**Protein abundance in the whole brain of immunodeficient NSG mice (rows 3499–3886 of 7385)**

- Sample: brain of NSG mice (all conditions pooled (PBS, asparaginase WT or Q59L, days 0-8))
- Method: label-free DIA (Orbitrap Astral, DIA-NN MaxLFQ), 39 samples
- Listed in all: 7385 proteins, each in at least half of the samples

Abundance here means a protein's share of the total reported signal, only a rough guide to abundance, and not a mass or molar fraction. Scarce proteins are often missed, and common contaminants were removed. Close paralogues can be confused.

- Slc12a9 [Q99MR3]: 31 ppm
- Pecam1 [Q08481]: 31 ppm, seen in 37 of 39
- Stk11 [Q9WTK7]: 31 ppm
- Fads1 [Q920L1]: 31 ppm, seen in 38 of 39
- Arhgef1 [Q61210]: 31 ppm
- Steap3 [Q8CI59]: 31 ppm, seen in 37 of 39
- Tmub1 [Q9JMG3]: 31 ppm
- H2-Q10 [P01898]: 31 ppm, seen in 32 of 39
- Hp [Q61646]: 31 ppm, seen in 21 of 39
- Rcan1 [Q9JHG6]: 31 ppm
- Kpna6 [O35345]: 31 ppm
- Dars2 [Q8BIP0]: 31 ppm
- Serpinh1 [P19324]: 31 ppm
- Lyplal1 [Q3UFF7]: 31 ppm
- Egfr [Q01279]: 30 ppm
- Ptpn1 [P35821]: 30 ppm
- Slc30a1 [Q60738]: 30 ppm
- Trim9 [Q8C7M3]: 30 ppm
- Ncbp2 [Q9CQ49]: 30 ppm
- Lrrtm2 [Q8BGA3]: 30 ppm, seen in 33 of 39
- Bckdhb [Q6P3A8]: 30 ppm
- Ccz1 [Q8C1Y8]: 30 ppm
- Kcna4 [Q61423]: 30 ppm, seen in 38 of 39
- Hypk [Q9CR41]: 30 ppm
- Efnb3 [O35393]: 30 ppm
- Q3UE31, Uncharacterized protein KIAA0930 homolog: 30 ppm
- Rmdn1 [Q9DCV4]: 30 ppm
- Tmem263 [Q9DAM7]: 30 ppm
- Mrpl43 [Q99N89]: 30 ppm, seen in 38 of 39
- Mpdz [Q8VBX6]: 30 ppm
- Abcc8 [B2RUS7]: 30 ppm, seen in 38 of 39
- Calcoco1 [Q8CGU1]: 30 ppm
- Gal [P47212]: 30 ppm, seen in 34 of 39
- Gnal [Q8CGK7]: 30 ppm, seen in 38 of 39
- Commd7 [Q8BG94]: 30 ppm
- Mmaa [Q8C7H1]: 30 ppm
- Usp35 [M0QWN7]: 30 ppm, seen in 38 of 39
- Ccdc136 [Q3TVA9]: 30 ppm
- Ubl4a [P21126]: 30 ppm
- Ipo4 [Q8VI75]: 30 ppm
- Tango2 [P54797]: 30 ppm, seen in 38 of 39
- Lrrc8c [Q8R502]: 30 ppm
- Sntb2 [Q61235]: 30 ppm
- Dnajc24 [Q91ZF0]: 30 ppm
- Scn1a [A2APX8]: 30 ppm
- Rpe [Q8VEE0]: 30 ppm, seen in 38 of 39
- Fetub [Q9QXC1]: 30 ppm
- Gmpr2 [Q99L27]: 30 ppm
- Itih4 [A6X935]: 30 ppm
- Trmt10c [Q3UFY8]: 30 ppm, seen in 38 of 39
- Hivep2 [Q3UHF7]: 30 ppm, seen in 36 of 39
- Nbas [E9Q411]: 30 ppm
- Pgap1 [Q3UUQ7]: 30 ppm, seen in 38 of 39
- Antkmt [Q501J2]: 30 ppm
- Plcl1 [Q3USB7]: 30 ppm
- Kcnd3 [Q9Z0V1]: 30 ppm
- Cdc23 [Q8BGZ4]: 30 ppm
- Pacsin3 [Q99JB8]: 30 ppm
- Erlin1 [Q91X78]: 30 ppm, seen in 34 of 39
- Kcnb1 [Q03717]: 30 ppm, seen in 37 of 39
- Cacng3 [Q9JJV5]: 30 ppm, seen in 35 of 39
- Dnajc9 [Q91WN1]: 30 ppm
- Coq10a [A0A1W2P7J1]: 30 ppm
- Eif1ax [Q8BMJ3]: 30 ppm
- Ccm2 [Q8K2Y9]: 30 ppm
- Golga4 [Q91VW5]: 30 ppm
- Cryzl2 [Q3UNZ8]: 30 ppm
- Kcnd2 [Q9Z0V2]: 29 ppm
- Strada [Q3UUJ4]: 29 ppm
- Cspg4 [Q8VHY0]: 29 ppm
- Pigu [Q8K358]: 29 ppm
- Xpot [Q9CRT8]: 29 ppm
- Pds5b [Q4VA53]: 29 ppm
- Ubxn1 [Q922Y1]: 29 ppm
- Mrps17 [Q9CQE3]: 29 ppm
- Hyi [Q8R1F5]: 29 ppm
- Rasgrf1 [P27671]: 29 ppm
- Tmf1 [B9EKI3]: 29 ppm
- Nat8l [Q3UGX3]: 29 ppm
- Upf3b [Q3ULL6]: 29 ppm
- Commd1 [Q8K4M5]: 29 ppm
- Celf2 [Q9Z0H4]: 29 ppm
- Mapk8 [Q91Y86]: 29 ppm
- Cd44 [P15379]: 29 ppm
- Gne [Q91WG8]: 29 ppm, seen in 36 of 39
- Palm3 [A2TJV2]: 29 ppm
- Tmed8 [Q3UHI4]: 29 ppm
- Bicd1 [Q8BR07]: 29 ppm
- Scg3 [P47867]: 29 ppm
- Lsm14a [Q8K2F8]: 29 ppm
- Vps13d [B1ART2]: 29 ppm
- Frrs1l [B1AXV0]: 29 ppm
- Map7 [O88735]: 29 ppm
- Fads2 [Q9Z0R9]: 29 ppm
- Mindy2 [Q6PDI6]: 29 ppm
- Clptm1 [Q8VBZ3]: 29 ppm
- Ubtd1 [Q91WB7]: 29 ppm
- Mettl26 [Q9DCS2]: 29 ppm
- Polr2h [Q923G2]: 29 ppm
- Glmn [Q8BZM1]: 29 ppm
- Mrpl4 [Q9DCU6]: 29 ppm
- Cntnap4 [Q99P47]: 29 ppm
- Pum1 [Q80U78]: 29 ppm
- Tstd3 [Q9D0B5]: 29 ppm
- Eif2a [Q8BJW6]: 29 ppm
- Cdc5l [Q6A068]: 29 ppm
- Cpne9 [Q1RLL3]: 29 ppm
- Apip [Q9WVQ5]: 29 ppm
- Fgfr3 [Q61851]: 29 ppm, seen in 37 of 39
- Pcdh7 [A2RS43]: 29 ppm
- Amot [Q8VHG2]: 29 ppm
- Lemd3 [Q9WU40]: 29 ppm
- Stat1 [P42225]: 29 ppm
- Ahi1 [Q8K3E5]: 29 ppm
- Spata2l [Q8BNN1]: 29 ppm, seen in 37 of 39
- Dkc1 [Q9ESX5]: 29 ppm
- Lman1 [Q9D0F3]: 29 ppm
- Ppm1g [Q61074]: 29 ppm
- Col18a1 [P39061]: 29 ppm, seen in 37 of 39
- Med28 [Q920D3]: 29 ppm, seen in 28 of 39
- Ica1 [P97411]: 29 ppm
- Sdf2 [Q9DCT5]: 29 ppm
- Apcs [P12246]: 29 ppm, seen in 38 of 39
- Palmd [Q9JHU2]: 29 ppm
- Dmxl1 [Q6PNC0]: 29 ppm
- Ranbp9 [P69566]: 29 ppm
- Necap2 [Q9D1J1]: 29 ppm
- Phaf1 [Q922R1]: 29 ppm, seen in 37 of 39
- Bsdc1 [Q80Y55]: 29 ppm
- Seh1l [Q8R2U0]: 29 ppm
- Adcy1 [O88444]: 29 ppm
- Slc20a1 [Q61609]: 29 ppm
- S100a10 [P08207]: 29 ppm, seen in 34 of 39
- Osgep [Q8BWU5]: 29 ppm
- Rufy2 [Q8R4C2]: 29 ppm
- Adck1 [Q9D0L4]: 29 ppm
- Ubtf [P25976]: 29 ppm
- Aida [Q8C4Q6]: 29 ppm
- Cpsf1 [Q9EPU4]: 29 ppm
- Irgm1 [Q60766]: 29 ppm, seen in 38 of 39
- Gabra2 [P26048]: 29 ppm, seen in 37 of 39
- Psmg3 [Q9CZH3]: 29 ppm, seen in 36 of 39
- Mrpl49 [Q9CQ40]: 29 ppm
- Zzef1 [Q5SSH7]: 29 ppm, seen in 38 of 39
- Kctd4 [Q9D7X1]: 29 ppm, seen in 36 of 39
- Iba57 [Q8CAK1]: 29 ppm
- Dcaf7 [P61963]: 28 ppm
- Rab3b [Q9CZT8]: 28 ppm
- Abca2 [P41234]: 28 ppm, seen in 38 of 39
- Spast [Q9QYY8]: 28 ppm
- Castor2 [Q8CAB8]: 28 ppm
- Cxxc1 [Q9CWW7]: 28 ppm, seen in 26 of 39
- Fam234b [Q8BYI8]: 28 ppm
- Dnajb5 [O89114]: 28 ppm, seen in 38 of 39
- Arih1 [Q9Z1K5]: 28 ppm
- D3Ertd751e [Q8BGN2]: 28 ppm, seen in 38 of 39
- Ano10 [Q8BH79]: 28 ppm
- Gab1 [Q9QYY0]: 28 ppm
- Dcun1d1 [Q9QZ73]: 28 ppm
- Casp3 [P70677]: 28 ppm
- Ampd3 [O08739]: 28 ppm
- Smarcd2 [Q99JR8]: 28 ppm, seen in 37 of 39
- Noc4l [Q8BHY2]: 28 ppm, seen in 26 of 39
- Eef1e1 [Q9D1M4]: 28 ppm
- Pik3r1 [P26450]: 28 ppm
- Ctps2 [P70303]: 28 ppm
- Ndufaf1 [Q9CWX2]: 28 ppm
- Ephb3 [P54754]: 28 ppm
- Rims2 [Q9EQZ7]: 28 ppm
- Psen1 [P49769]: 28 ppm
- Kalrn [A2CG49]: 28 ppm
- Cyth3 [O08967]: 28 ppm
- Baalc [Q8VHV1]: 28 ppm, seen in 38 of 39
- Ephb2 [P54763]: 28 ppm
- Gpr162 [Q3UN16]: 28 ppm
- Mrps9 [Q9D7N3]: 28 ppm
- Nid2 [O88322]: 28 ppm
- Lama3 [Q61789]: 28 ppm, seen in 29 of 39
- Sf1 [Q64213]: 28 ppm
- Csdc2 [Q91YQ3]: 28 ppm, seen in 38 of 39
- Mvk [Q9R008]: 28 ppm
- Wbp11 [Q923D5]: 28 ppm
- Ambp [Q07456]: 28 ppm, seen in 34 of 39
- Rsrc2 [A2RTL5]: 28 ppm
- Ctif [Q6PEE2]: 28 ppm
- Phc2 [Q9QWH1]: 28 ppm, seen in 37 of 39
- Zdhhc5 [Q8VDZ4]: 28 ppm
- Dnmt1 [P13864]: 28 ppm
- Shc3 [Q61120]: 28 ppm
- Csk [P41241]: 28 ppm
- Cpd [O89001]: 28 ppm
- Prickle2 [Q80Y24]: 28 ppm, seen in 37 of 39
- Ankrd13d [Q6PD24]: 28 ppm
- Penk [P22005]: 28 ppm, seen in 26 of 39
- Mrpl41 [Q9CQN7]: 28 ppm
- Luc7l3 [Q5SUF2]: 28 ppm
- Ubr1 [O70481]: 28 ppm
- Clip3 [B9EHT4]: 28 ppm
- Ankrd17 [Q99NH0]: 28 ppm
- Ikbkg [O88522]: 28 ppm
- Commd3 [Q63829]: 28 ppm
- Pgm5 [Q8BZF8]: 28 ppm, seen in 29 of 39
- Gnb4 [P29387]: 28 ppm
- Dzank1 [Q8C008]: 28 ppm
- Bltp1 [A2AAE1]: 28 ppm
- Mrpl37 [Q921S7]: 28 ppm
- Phyhd1 [Q9DB26]: 28 ppm, seen in 32 of 39
- Rabl3 [Q9D4V7]: 28 ppm, seen in 38 of 39
- Wasf2 [Q8BH43]: 28 ppm
- Arpc1b [Q9WV32]: 28 ppm
- Gria4 [Q9Z2W8]: 28 ppm
- Fhit [O89106]: 28 ppm
- Lipa [Q9Z0M5]: 28 ppm, seen in 38 of 39
- Lmf1 [Q3U3R4]: 28 ppm, seen in 38 of 39
- Rpgr [Q9R0X5]: 28 ppm, seen in 35 of 39
- Rock1 [P70335]: 28 ppm
- Tubgcp2 [Q921G8]: 28 ppm
- Polr2m [Q6P6I6]: 28 ppm
- Pofut1 [Q91ZW2]: 28 ppm
- Stx5 [Q8K1E0]: 28 ppm
- Nubpl [Q9CWD8]: 28 ppm
- Dcun1d5 [Q9CXV9]: 27 ppm, seen in 32 of 39
- Spg7 [Q3ULF4]: 27 ppm
- Elmo2 [Q8BHL5]: 27 ppm
- Ugt8 [Q64676]: 27 ppm, seen in 38 of 39
- B3gat3 [P58158]: 27 ppm
- Rilpl1 [Q9JJC6]: 27 ppm
- Rwdd4 [Q9CPR1]: 27 ppm
- Tax1bp1 [Q3UKC1]: 27 ppm
- Chid1 [Q922Q9]: 27 ppm
- Gale [Q8R059]: 27 ppm
- Mob1b/Mob1a [Q8BPB0]: 27 ppm
- Znf326 [O88291]: 27 ppm
- Clec16a [Q80U30]: 27 ppm, seen in 38 of 39
- Cherp [Q8CGZ0]: 27 ppm
- Ppfia4 [B8QI36]: 27 ppm
- Fbxl20 [Q9CZV8]: 27 ppm, seen in 36 of 39
- Palld [Q9ET54]: 27 ppm
- Spryd7 [Q3TFQ1]: 27 ppm
- Ptbp1 [P17225]: 27 ppm
- Plekha5 [E9Q6H8]: 27 ppm
- Stx17 [Q9D0I4]: 27 ppm
- Bckdk [O55028]: 27 ppm
- Hlcs [Q920N2]: 27 ppm
- Rasal2 [E9PW37]: 27 ppm
- Atp8a2 [P98200]: 27 ppm
- Mylk [Q6PDN3]: 27 ppm
- Q9D7E4, UPF0449 protein C19orf25 homolog: 27 ppm
- Acap2 [Q6ZQK5]: 27 ppm
- Mrpl38 [Q8K2M0]: 27 ppm
- Mfn1 [Q811U4]: 27 ppm
- Cbl [P22682]: 27 ppm
- Hbs1l [Q69ZS7]: 27 ppm
- Polr2b [Q8CFI7]: 27 ppm
- Tbcc [Q8VCN9]: 27 ppm
- Grk3 [Q3UYH7]: 27 ppm
- Tle5 [P63002]: 27 ppm, seen in 38 of 39
- Chkb [O55229]: 27 ppm
- Rab11fip2 [G3XA57]: 27 ppm
- Asap2 [Q7SIG6]: 27 ppm
- Cacna1b [O55017]: 27 ppm
- Traf3 [Q60803]: 27 ppm
- Nlgn4l [B0F2B4]: 27 ppm
- Dennd4b [Q3U1Y4]: 27 ppm
- Plekho2 [Q8K124]: 27 ppm, seen in 38 of 39
- Memo1 [Q91VH6]: 27 ppm
- Fbln5 [Q9WVH9]: 27 ppm, seen in 37 of 39
- Pfdn6 [Q03958]: 27 ppm
- Snrpb2 [Q9CQI7]: 27 ppm
- Amdhd2 [Q8JZV7]: 27 ppm
- Cic [Q924A2]: 27 ppm
- Cdh10 [P70408]: 27 ppm
- Ntng2 [Q8R4F1]: 27 ppm
- Mtmr7 [Q9Z2C9]: 27 ppm
- Tbc1d23 [Q8K0F1]: 27 ppm
- Col15a1 [O35206]: 27 ppm, seen in 36 of 39
- Yme1l1 [O88967]: 27 ppm
- Wdr11 [Q8K1X1]: 27 ppm
- Cyb5r4 [Q3TDX8]: 27 ppm
- Fam114a2 [Q8VE88]: 27 ppm
- Rps6ka1 [P18653]: 27 ppm
- Mmgt1 [Q8K273]: 27 ppm, seen in 37 of 39
- Ncoa7 [Q6DFV7]: 27 ppm
- Garnl3 [Q3V0G7]: 27 ppm
- Birc6 [O88738]: 27 ppm
- Stx18 [Q8VDS8]: 27 ppm, seen in 36 of 39
- Pin4 [Q9CWW6]: 27 ppm
- Cpne8 [Q9DC53]: 27 ppm
- Srsf11 [Q3UIX4]: 27 ppm
- Pon2 [Q62086]: 27 ppm, seen in 38 of 39
- Tmem177 [Q8BPE4]: 27 ppm, seen in 37 of 39
- Sardh [Q99LB7]: 27 ppm
- Ptprj [Q64455]: 27 ppm
- Psme4 [Q5SSW2]: 27 ppm
- Washc4 [Q3UMB9]: 27 ppm
- Acss2 [Q9QXG4]: 26 ppm
- Kifbp [Q6ZPU9]: 26 ppm
- Tbcel [Q8C5W3]: 26 ppm
- Flad1 [Q8R123]: 26 ppm
- Usp39 [Q3TIX9]: 26 ppm
- Naa35 [Q6PHQ8]: 26 ppm
- Bmpr2 [O35607]: 26 ppm
- Ppfia1 [B2RXQ2]: 26 ppm
- Ppox [P51175]: 26 ppm
- Galk2 [Q68FH4]: 26 ppm
- Dus3l [Q91XI1]: 26 ppm
- Alg1 [Q921Q3]: 26 ppm, seen in 38 of 39
- Tsc1 [Q9EP53]: 26 ppm
- Larp4b [Q6A0A2]: 26 ppm
- Skic8 [Q9ERF3]: 26 ppm
- Gpaa1 [Q9WTK3]: 26 ppm
- Itch [Q8C863]: 26 ppm
- Rab30 [Q923S9]: 26 ppm
- Fam177a1 [Q8BR63]: 26 ppm, seen in 38 of 39
- Heatr5b [Q8C547]: 26 ppm
- Mrpl1 [Q99N96]: 26 ppm
- Ccdc9 [Q8VC31]: 26 ppm
- Cdk5rap3 [Q99LM2]: 26 ppm
- Ilvbl [Q8BU33]: 26 ppm
- Acad10 [Q8K370]: 26 ppm
- Slc7a8 [Q9QXW9]: 26 ppm
- Mef2d [Q63943]: 26 ppm
- B630019K06Rik [Q7TNS5]: 26 ppm
- Eefsec [Q9JHW4]: 26 ppm
- Sart1 [Q9Z315]: 26 ppm
- Ermp1 [Q3UVK0]: 26 ppm
- Dcc [P70211]: 26 ppm
- Jam2 [Q9JI59]: 26 ppm
- Map9 [Q3TRR0]: 26 ppm
- Cnot9 [Q9JKY0]: 26 ppm
- Anapc2 [Q8BZQ7]: 26 ppm
- Krt8 [P11679]: 26 ppm, seen in 34 of 39
- Tbce [Q8CIV8]: 26 ppm
- Dnajc27 [Q8CFP6]: 26 ppm
- Dhx30 [Q99PU8]: 26 ppm
- Rnf141 [Q99MB7]: 26 ppm
- Gng7 [Q61016]: 26 ppm, seen in 38 of 39
- Cdc42ep2 [Q8JZX9]: 26 ppm
- Snw1 [Q9CSN1]: 26 ppm
- Tbc1d13 [Q8R3D1]: 26 ppm
- Speg [Q62407]: 26 ppm
- Gabrd [P22933]: 26 ppm
- Fads6 [Q80UG1]: 26 ppm, seen in 31 of 39
- Scyl1 [Q9EQC5]: 26 ppm
- As3mt [Q91WU5]: 26 ppm
- Scrib [Q80U72]: 26 ppm
- Cmtr1 [Q9DBC3]: 26 ppm
- Jph1 [Q9ET80]: 26 ppm
- Creg1 [O88668]: 26 ppm
- Pcnx3 [Q8VI59]: 26 ppm, seen in 38 of 39
- Ptprn [Q60673]: 26 ppm
- Mtpap [Q9D0D3]: 26 ppm
- Fkbp15 [Q6P9Q6]: 26 ppm
- Trappc13 [Q3TIR1]: 26 ppm, seen in 36 of 39
- Cacnb2 [Q8CC27]: 26 ppm
- Stac2 [Q8R1B0]: 26 ppm
- Hecw2 [Q6I6G8]: 26 ppm
- Arhgdib [Q61599]: 26 ppm
- Stom [P54116]: 26 ppm
- Fhod3 [Q76LL6]: 26 ppm, seen in 37 of 39
- Dcp1a [Q91YD3]: 26 ppm, seen in 38 of 39
- Cnnm1 [Q0GA42]: 26 ppm
- Cyp2j9 [Q924D1]: 26 ppm
- Map3k10 [Q66L42]: 26 ppm
- Tmem259 [Q8CIV2]: 26 ppm, seen in 23 of 39
- Neu1 [O35657]: 26 ppm, seen in 37 of 39
- Lama4 [P97927]: 26 ppm
- Srp14 [P16254]: 26 ppm
- F8a1 [Q00558]: 26 ppm
- Col12a1 [Q60847]: 26 ppm
- Nolc1 [E9Q5C9]: 26 ppm
- Nqo2 [Q9JI75]: 26 ppm
- Pdxdc1 [Q99K01]: 26 ppm
- Coq8b [Q566J8]: 26 ppm
- Elmod2 [Q8BGF6]: 26 ppm
- Snx17 [Q8BVL3]: 26 ppm
- Sec63 [Q8VHE0]: 26 ppm
- Hs1bp3 [Q3TC93]: 26 ppm
- Ppat [Q8CIH9]: 26 ppm
- Meak7 [Q8K0P3]: 26 ppm, seen in 38 of 39
- Lamb1 [P02469]: 26 ppm
- Sltm [Q8CH25]: 26 ppm
- Lrrfip2 [Q91WK0]: 26 ppm
- Wars2 [Q9CYK1]: 26 ppm
- Erbin [Q80TH2]: 26 ppm
- Zbtb18 [Q9WUK6]: 26 ppm, seen in 35 of 39
- Ptdss1 [Q99LH2]: 26 ppm
- Ccs [Q9WU84]: 26 ppm